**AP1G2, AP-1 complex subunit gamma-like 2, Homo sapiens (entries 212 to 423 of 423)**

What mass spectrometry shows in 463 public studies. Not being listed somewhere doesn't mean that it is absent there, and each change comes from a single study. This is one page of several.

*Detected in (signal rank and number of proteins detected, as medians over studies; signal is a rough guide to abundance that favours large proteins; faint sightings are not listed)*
DU145 cells	no. 3500 of 6200 (2 studies, 3000 to 3900)
cervical squamous cell carcinoma cells	no. 3500 of 6300 (1 study)
liver sinusoidal endothelial cells	no. 3700 of 6800 (1 study)
A549 cells (Homo sapiens with Influenza B virus)	no. 3200 of 5300 (1 study)
HT-1080 cells	no. 4100 of 8500 (2 studies, 3700 to 4500)
Huh7 cells	no. 4000 of 8200 (5 studies, 3900 to 5400)
BT-20 cells	no. 4000 of 8100 (1 study)
T2 cells	no. 3100 of 4700 (1 study)
adrenal gland	no. 3600 of 6300 (3 studies, 1600 to 3900)
Calu-3 cells	no. 3900 of 7400 (2 studies, 3500 to 4300)
MOLT-4 cells	no. 3400 of 5600 (2 studies, 3100 to 3700)
LM2 cells	no. 3900 of 7400 (1 study)
KG-1 cells	no. 3500 of 6000 (1 study)
Caco-2 cells (Homo sapiens with Severe acute respiratory syndrome coronavirus 2)	no. 3600 of 6300 (2 studies, 3300 to 4000)
HEK293T cells	no. 3900 of 7200 (14 studies, middle half 3700 to 4200)
KYSE-270 cells	no. 4200 of 8300 (1 study)
HCT-15 cells	no. 3400 of 5400 (1 study)
oral squamous cell carcinoma	no. 3100 of 4600 (1 study)
colon	no. 3400 of 5600 (2 studies, 2700 to 4200)
lentoid bodies	no. 4300 of 8700 (1 study)
A431 cells	no. 4100 of 8000 (2 studies, 3600 to 4700)
AML cells	no. 3500 of 5700 (2 studies, 2400 to 4600)
SaOS-2 cells	no. 3900 of 7000 (1 study)
PSN1 cells	no. 4400 of 8900 (1 study)
MM.1S cells	no. 3900 of 7000 (3 studies, 3700 to 4600)
low-grade serous ovarian carcinoma cell lines	no. 3400 of 5500 (1 study)
endothelial colony forming cells	no. 4300 of 8300 (1 study)
pelvis	no. 3400 of 5400 (1 study)
cerebral cortex	no. 3500 of 5500 (1 study)
NALM-6 cells	no. 4300 of 8100 (1 study)
cholangiocytes	no. 4100 of 7500 (1 study)
HCT116 cells	no. 3900 of 6700 (13 studies, middle half 3000 to 4900)
MIA PaCa-2 cells	no. 3900 of 6500 (4 studies, 3000 to 4600)
embryonic stem cells	no. 4100 of 7200 (5 studies, 1800 to 6200)
U1 cells (Homo sapiens with Human immunodeficiency virus 1)	no. 3900 of 6400 (1 study)
vertebra bone marrow	no. 3600 of 5400 (1 study)
THP-1 cells	no. 3600 of 5400 (4 studies, 220 to 4400)
kidney tubules	no. 3400 of 5000 (1 study)
HEK293 cells	no. 4300 of 7700 (16 studies, middle half 3600 to 4500)
kidney tubulointerstitium	no. 4000 of 6800 (1 study)
2-cell embryo	no. 3800 of 6100 (1 study)
SUM159PT cells	no. 3700 of 5600 (1 study)
NCI-H1568 cells	no. 4100 of 7200 (1 study)
liver spheroids	no. 3800 of 5900 (1 study)
LX-2 cells	no. 4200 of 7300 (2 studies, 3400 to 5100)
bone marrow mesenchymal stem cells	no. 4100 of 7100 (1 study)
MEG-01 cells	no. 4200 of 7300 (2 studies, 4200 to 4300)
T24 cells	no. 3800 of 5700 (3 studies, 1200 to 3800)
A549-ACE2 cells	no. 3900 of 6300 (1 study)
HMC3 cells	no. 4500 of 8100 (2 studies, 4300 to 4700)
Caco-2 cells	no. 4200 of 7100 (2 studies, 3800 to 4600)
pancreatic tumor	no. 4500 of 8200 (2 studies, 4300 to 4800)
breast	no. 4100 of 6600 (2 studies, 3700 to 4500)
U2OS cells	no. 4400 of 7600 (7 studies, 2600 to 5100)
cultured cancer cells	no. 4600 of 8300 (1 study)
SH-SY5Y cells	no. 4800 of 8900 (6 studies, 3200 to 5800)
IMR-90 cells	no. 4400 of 7500 (1 study)
SK-N-BE(2) cells	no. 4500 of 7600 (1 study)
OCI-AML3 cells	no. 4000 of 6000 (1 study)
A375 cells	no. 4200 of 6500 (4 studies, 1800 to 5100)
osteoblasts	no. 4400 of 7100 (1 study)
vertebra	no. 3900 of 5700 (1 study)
HEK293 Flp-In cells	no. 4800 of 8400 (1 study)
HaCaT cells (Homo sapiens with Human alphaherpesvirus 1)	no. 4300 of 6600 (1 study)
HAP1 cells	no. 4600 of 7600 (5 studies, 3400 to 5200)
SET-2 cells	no. 4100 of 5900 (1 study)
SK-MEL-2 cells	no. 4300 of 6600 (1 study)
RCC4 cells	no. 4200 of 6300 (1 study)
Hep3B2.1-7 cells	no. 4300 of 6600 (1 study)
MelJuSo cells	no. 4400 of 6700 (1 study)
foreskin fibroblasts	no. 4600 of 7200 (1 study)
WM239A cells	no. 4600 of 7200 (1 study)
T-ALL cells	no. 4600 of 7500 (1 study)
ovarian clear cell carcinoma cells	no. 4200 of 6100 (1 study)
cardiac organoids	no. 4400 of 6600 (1 study)
Panc-1 cells	no. 4500 of 6900 (2 studies, 3600 to 5400)
Ramos cells	no. 4500 of 6600 (1 study)
SNU-C5 cells (Homo sapiens with Escherichia coli)	no. 5300 of 9100 (1 study)
Flp-In 293 cells	no. 4900 of 7700 (1 study)
1321N1 cells	no. 5800 of 11000 (1 study)
LPS141 cells	no. 4600 of 6600 (1 study)
T-REx-293 cells	no. 5300 of 8900 (1 study)
dermal microvascular endothelial cells	no. 4600 of 6700 (2 studies, 4400 to 4800)
A-498 cells	no. 4800 of 7400 (1 study)
Merkel cell carcinoma xenograft tumor (Homo sapiens with Mus musculus)	no. 5800 of 11000 (1 study)
osteosarcoma cells	no. 4700 of 7100 (1 study)
SNU-C5 cells	no. 5000 of 8000 (1 study)
OECM-1 cells	no. 4700 of 6700 (1 study)
RC-K8 cells	no. 5100 of 7800 (1 study)
synovial membrane	no. 4800 of 7000 (1 study)
liver metastasis	no. 4900 of 7000 (1 study)
KBM-7 cells	no. 5000 of 7500 (1 study)
JJN-3 cells	no. 5600 of 8400 (1 study)

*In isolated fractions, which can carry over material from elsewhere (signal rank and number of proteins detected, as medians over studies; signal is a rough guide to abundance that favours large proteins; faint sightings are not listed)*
RT4 cells, amyloid fraction	no. 83 of 1300 (1 study)
HT-1197 cells, amyloid fraction	no. 370 of 1500 (1 study)
Jurkat cells, extracellular vesicles	no. 1200 of 4600 (1 study)

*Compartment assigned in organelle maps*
cytosol, including cytoskeleton	HCC827 cells, MCF7 cells, NCI-H322 cells
cytosol	THP-1 cells

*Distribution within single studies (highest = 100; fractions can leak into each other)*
SK-BR-3 cells 100, LCC2 cells 91, MCF7 cells 87, HCC1937 cells 74, down to BT-549 cells 42
HCC1143 cells 100, MCF7 cells 72, BT-20 cells 68, HCC1419 cells 63, down to MDA-MB-157 cells 38
SUM185PE cells 100, MDA-MB-453 cells 97, HCC2157 cells 70, MDA-MB-468 cells 63, down to BT-549 cells 38
Kupffer cells 100, liver sinusoidal endothelial cells 32, hepatic stellate cells 20
induced pluripotent stem cells 100, embryoid bodies 69, foreskin fibroblasts 30
induced pluripotent stem cells 100, HT-29 cells 60, RKO cells 12
embryoid bodies 100, embryonic stem cells 78, foreskin fibroblasts 54
SD-1 cells 100, RS4;11 cells 77, ML-2 cells 68, OCI-AML2 cells 66, down to HEL92.1.7 cells 10
NALM-16 cells 100, TALL-104 cells 99, KOPN-8 cells 88, COG-LL-394h cells 78, down to ALL-PO cells 25
COR-L24 cells 100, TT cells 45, SU.86.86 cells 38, KYSE-270 cells 20
HUVEC 100, induced pluripotent stem cells 73, iPSC-derived endothelial cells 17
CAL-33 cells 100, Jurkat cells 77, SK-N-AS cells 51, HEK293T cells 32
HepG2 cells 100, Hep3B cells 92, PH5CH hepatocytes 70, HuH-6 cells 48, down to HLE cells 5
MCF7 cells 100, NCI-H1975 cells 100, NCI-H2030 cells 78, Jurkat cells 53, down to SK-MEL-147 cells 13
SW1990 cells 100, HPAC cells 74, AsPC-1 cells 58, Panc 10.05 cells 20, down to PANC-1 cells 10
HepG2 cells 100, Hep3B cells 92, PH5CM-LTb1 cells 73, PH5CH cells 70, down to HLE cells 5
CaOV3 cells 100, NIH:OVCAR-3 cells 79, A2780 cells 75, KURAMOCHI cells 40, down to IGROV1 cells 38
NOMO-1 cells 100, MOLM-16 cells 74, K562 cells 33
fractions of HEK293T cells: microsomes 100, whole 78, REEP5-positive ER membrane vesicles 56

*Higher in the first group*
PeS-9 (4 µM, 48 h) vs DMSO vehicle, in human 22Rv1 prostate cancer cells: 1.5x (n=3)
22Rv1 prostate cancer cells vs benign RWPE-1 cells, both in MEM, in human 22Rv1 prostate cancer cells vs human RWPE-1 benign prostate epithelial cells: 2.4x (n=3)
triple-negative breast tumor vs matched adjacent non-tumor tissue, in surgically resected breast tissue from patients with triple-negative breast cancer: 2.7x (n=9)
SARS-CoV-2 infection (24 h) vs mock, in human Calu-3 cells: 1.3x (n=3)
AOX expression in COX6B1 knockout vs COX6B1 knockout, in human HEK293 cells: 1.5x (n=3)
NDUFB10 knockout vs wild type, in human HEK293T cells: 1.6x (n=3)
induced hepatocytes vs iPSCs, both control, in induced hepatocytes differentiated from human iPSCs in culture vs human induced pluripotent stem cells: 1.7x (n=5)
iPSC 201B7 vs parental dermal fibroblasts, in human induced pluripotent stem cells 201B7 vs human dermal fibroblasts HDF1388 in culture: 5.3x (n=3)
IFNγ plus LPS (48 h) vs untreated, in macrophages differentiated from human induced pluripotent stem cells: 1.5x (n=3)
day 9 of differentiation vs day 0 iPSCs, in human Ff-I01 iPSCs differentiated into hepatocyte-like cells in 2D culture: 1.3x (n=3)
day 11 of differentiation vs day 0 iPSCs, in human Ff-I01 iPSCs differentiated into hepatocyte-like cells in 2D culture: 1.5x (n=3)
day 13 of differentiation vs day 0 iPSCs, in human Ff-I01 iPSCs differentiated into hepatocyte-like cells in 2D culture: 1.7x (n=3)
day 21 of differentiation vs day 0 iPSCs, in human Ff-I01 iPSCs differentiated into hepatocyte-like cells in 2D culture: 2.5x (n=3)
hepatocellular carcinoma tumor vs adjacent non-tumor tissue, in liver tissue from patients with hepatocellular carcinoma: 3x (n=124)
lymphocyte-rich hepatocellular carcinoma vs adjacent normal tissue, in formalin-fixed paraffin-embedded liver tissue from patients with hepatocellular carcinoma: 2.4x (n=13)
LNCaP prostate cancer cells vs benign RWPE-1 cells, both in MEM, in human LNCaP prostate cancer cells vs human RWPE-1 benign prostate epithelial cells: 2.6x (n=3)
long-term estrogen-deprived (LTED) vs parental, both serum-starved and unstimulated, in human MCF7 breast cancer cells: 2.1x (n=3)
long-term estrogen-deprived (LTED) cells in their own estrogen-free medium vs parental cells in normal medium, in human MCF7 breast cancer cells: 3.7x (n=3)
long-term estrogen deprivation vs parental regular medium, in human MCF7 breast cancer cells: 3.3x (n=3)
palbociclib (7 days) vs DMSO, in serum-containing medium, in human MDA-MB-231 breast cancer cells: 1.6x (n=2)
palbociclib (7 days) vs DMSO, serum-free medium for the last 24 h, in human MDA-MB-231 breast cancer cells: 1.4x (n=3)
dexamethasone plus spironolactone 10 µM vs solvent control, in human MM1.S multiple myeloma cells: 1.6x (n=4)
100 nM crenolanib vs DMSO control, in extracellular vesicles secreted by human MOLM-14 acute myeloid leukemia cells: 1.3x (n=3)
10 nM crenolanib plus 50 nM HPI-1 vs DMSO control, in extracellular vesicles secreted by human MOLM-14 acute myeloid leukemia cells: 1.4x (n=3)
day 59 duct-like organoids vs day 13 pancreatic progenitors, in pancreatic cells differentiated in vitro from human embryonic stem cell line HUES8: 1.5x (n=3)
palbociclib alone (enlarged) vs palbociclib plus Torin1 for 6 days, in human RPE1 cells arrested in G1 with palbociclib: 1.4x (n=3)
retinoic acid then retinoic acid plus TPA in 10% FBS for 6 days vs undifferentiated, in human SH-SY5Y neuroblastoma cells: 1.9x (n=3)
retinoic acid then retinoic acid plus TPA in 3% FBS for 6 days vs undifferentiated, in human SH-SY5Y neuroblastoma cells: 2.1x (n=3)

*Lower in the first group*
tubercidin vs DMSO, SARS-CoV-2 infected, in human A549-ACE2 cells: 1.5x (n=4)
SARS-CoV-2 infection (24 h) vs uninfected, in human A549-ACE2 cells: 1.4x (n=2)
EBV infection (4 days) vs uninfected, in primary B cells isolated from human peripheral blood and cultured: 1.5x (n=3)
24 h after induction vs uninduced, both DMSO vehicle, in chromatin fraction of human BLaER1 cells: 1.9x (n=3)
cortical organoids (IDMA medium) vs undifferentiated iPSCs, in 10-week cortical organoids differentiated from human induced pluripotent stem cells vs human induced pluripotent stem cells (UCLiOO017-A-1 line): quantified only in iPSC (n=3)
covalent PIN1 inhibitor CL41 vs DMSO, in cultured human cells: 1.4x (n=2)
covalent PIN1 inhibitor CL71 vs DMSO, in cultured human cells: 1.4x (n=2)
covalent PIN1 inhibitor CL74 vs DMSO, in cultured human cells: 1.3x (n=2)
3D bioreactor vs 2D plate culture, exomeres, in conditioned medium of human DiFi colorectal cancer cells: quantified only in Exomere 2D (n=3)
embryoid bodies vs iPSCs, in embryoid bodies differentiated from human hi12 iPSCs vs human hi12 induced pluripotent stem cells: 1.5x (n=3)
STIL vs FOXJ1-negative epithelium, in laser-microdissected epithelial cells from human fallopian tube lesions and high-grade serous carcinoma: 2.4x (n=8)
40 µM berberine vs DMSO control, in human HCT116 colon cancer cells: quantified only in control (n=3, technical repeats)
hypoxia (1% O2, 1 week) vs normoxia (21% O2), in human HEK293 wild-type cells: 1.7x (n=3)
chronic heat stress 39 °C for 1 day vs 37 °C, wild type, in human HEK293T cells: 7.3x (n=3)
chronic heat stress 39 °C for 1 day vs 37 °C, Hsp90α knockout, in human HEK293T cells: 2.2x (n=3)
chronic heat stress 39 °C for 4 days vs 37 °C, Hsp90α knockout, in human HEK293T cells: 2x (n=3)
chronic heat stress 39 °C for 1 day vs 37 °C, Hsp90β knockout, in human HEK293T cells: 1.6x (n=3)
ATP5PD knockout vs wild type, in human HEK293T cells: 1.8x (n=3)
25 µM mitragynine (24 h) vs DMSO vehicle, in human HT-29 colorectal adenocarcinoma cells: 1.8x (n=5)
50 µM mitragynine (24 h) vs DMSO vehicle, in human HT-29 colorectal adenocarcinoma cells: 1.8x (n=5)
Ngn2-induced neurons (18 days) vs hiPSCs, in human hiPSC-derived Ngn2-induced neurons vs human hiPSCs: 12x (n=2)
day 2 vs day 0 of neuronal differentiation, in H9 human embryonic stem cells differentiating into induced neurons by NGN2 induction: 1.5x (n=2)
day 4 vs day 0 of neuronal differentiation, in H9 human embryonic stem cells differentiating into induced neurons by NGN2 induction: 3.4x (n=2)
day 6 vs day 0 of neuronal differentiation, in H9 human embryonic stem cells differentiating into induced neurons by NGN2 induction: 5.3x (n=2)
day 8 vs day 0 of neuronal differentiation, in H9 human embryonic stem cells differentiating into induced neurons by NGN2 induction: 5.8x (n=2); this study has 2 more such comparisons
day 7 of neuronal induction vs undifferentiated iPSCs, in human iPSC-derived cells carrying doxycycline-inducible NGN2, cultured feeder-free: 4.1x (n=3)
day 14 of neuronal induction vs undifferentiated iPSCs, in human iPSC-derived cells carrying doxycycline-inducible NGN2, cultured feeder-free: quantified only in iPSC (n=3)
iPSC-derived endothelial cells (day 21) vs undifferentiated iPSCs, in human iPSC-derived endothelial cells vs human induced pluripotent stem cells: 3.9x (n=3)
day 7 of neuronal differentiation vs undifferentiated iPSCs, in human KOLF2.1J iPSCs differentiated into neurons in culture: 11x (n=5)
day 10 of neuronal differentiation vs undifferentiated iPSCs, in human KOLF2.1J iPSCs differentiated into neurons in culture: 5.3x (n=5)
day 14 of neuronal differentiation vs undifferentiated iPSCs, in human KOLF2.1J iPSCs differentiated into neurons in culture: 6.2x (n=5)
day 21 of neuronal differentiation vs undifferentiated iPSCs, in human KOLF2.1J iPSCs differentiated into neurons in culture: 6.2x (n=5)
apical-out suspension culture vs Matrigel culture, both in differentiation medium for 6 days, in human jejunal enteroids derived from adult stem cells: 1.7x (n=4)
chronic BRAF-inhibitor resistant vs parental, both DMSO-treated, in human K029A melanoma cells: 2.8x (n=3)
tamoxifen-resistant (TAMR) vs parental, both serum-starved and unstimulated, in human MCF7 breast cancer cells: 2.1x (n=3)
palbociclib (7 days) vs DMSO, in serum-free culture medium of human MDA-MB-231 breast cancer cells: 1.5x (n=3)
radioresistant vs parental (radiosensitive), in human MDA-MB-231 triple-negative breast cancer cells: 1.7x (n=3)
CAF-induced MDSC vs immature dendritic cells, in monocyte-derived myeloid cells from healthy human blood donors: 1.8x (n=3)
IFN-γ (48 h) vs no IFN-γ, both with negative control siRNA, in human NCI-H1944 lung adenocarcinoma cells: 1.7x (n=3)
5 uM brequinar (7 days) vs DMSO, in human PaTu-8902 pancreatic cancer cells: 1.8x (n=3)
JNJ-64619178 plus indisulam (96 h) vs DMSO, in human PSN1 pancreatic cancer cells: 1.8x (n=8)
KSFM vs MEM culture medium in RWPE-1 cells, in human RWPE-1 benign prostate epithelial cells: 1.9x (n=3)
differentiation for 10 days vs undifferentiated, wild type, in human SH-SY5Y neuroblastoma cells: 1.9x (n=3)
MZ1-resistant vs parental, in human SUM159 breast cancer cells: 1.8x (n=4)
SW620 vs SW480 cells, in human SW620 colorectal adenocarcinoma cells vs human SW480 colorectal adenocarcinoma cells: 1.5x (n=3)
chronic vs acute stimulation at day 6, in in vitro stimulated primary human T cells: 1.7x (n=3)
chronic vs acute stimulation at day 8, in in vitro stimulated primary human T cells: 2.7x (n=3)
TA shRNA knockdown vs no knockdown, both with doxycycline for 9 days, in human WaGa Merkel cell carcinoma cells: quantified only in control (n=3)

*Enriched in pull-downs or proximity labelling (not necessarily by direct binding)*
anti-SND1 pull-down vs IgG, uninfected cells, in co-immunoprecipitations from human A549-ACE2 cells: 2.3x (n=2)
anti-SND1 pull-down vs IgG, SARS-CoV-2 infected cells, in co-immunoprecipitations from human A549-ACE2 cells: 4.6x (n=2)
Flag-CDR1 pull-down vs parental cell pull-down, in anti-FLAG pull-downs from human HEK293T cells expressing Flag-CDR1 vs anti-FLAG pull-downs from parental human HEK293T cells: quantified only in CDR1 bait (n=3)

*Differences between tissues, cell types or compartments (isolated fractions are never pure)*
blood outgrowth endothelial cells vs umbilical vein endothelial cells, both untreated, in Homo sapiens: 1.7x higher (n=3)
nucleus vs cytosol, resting cells, in Homo sapiens CD4+ T cells: 2.8x lower (n=3)
membrane/organelle fraction vs cytosol, resting cells, in Homo sapiens CD4+ T cells: 2.2x lower (n=3)
exomeres vs extracellular vesicle pellet, 2D culture, in conditioned medium of human DiFi colorectal cancer cells: quantified only in Exomere 2D (n=3)
FOXJ1-positive vs FOXJ1-negative epithelium, in laser-microdissected epithelial cells from human fallopian tube lesions and high-grade serous carcinoma: 1.7x lower (n=25)
fibroblasts vs iPSCs, in Homo sapiens: 3.3x lower (n=3)
foreskin fibroblasts vs HS980 embryonic stem cells, in Homo sapiens: 1.4x lower (n=3)
HLE cells vs PH5CH hepatocytes, in Homo sapiens: 13x lower (n=3)
HT-29 cells vs iPSCs, in Homo sapiens: 1.6x lower (n=3)
neurites vs somata, wild-type ZNF804A, in Homo sapiens iPSC-derived cortical neurons: 2.4x higher (n=5)
KURAMOCHI vs NIHOVCAR3 cells, in Homo sapiens: 2x lower (n=6)
KURAMOCHI vs CAOV3 cells, in Homo sapiens: 2.2x lower (n=6)
RKO cells vs iPSCs, in Homo sapiens: 8.6x lower (n=3)

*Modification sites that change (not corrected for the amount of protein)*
K30 ubiquitylation (diGly) (O75843): FT385 (USP30 inhibitor) vs no inhibitor, both with antimycin A/oligomycin A, in human SH-SY5Y neuroblastoma cells: 3x lower (n=2)
S151 phosphorylation (O75843): trametinib (1 µM, 2 h) vs DMSO, in human WM239a melanoma cells stably expressing BRAF V600E: 41x higher (n=4)
S151 phosphorylation (O75843): 100 nM trametinib (2 h) vs DMSO, in human WM239a melanoma cells stably transfected with empty vector: 46x higher (n=4)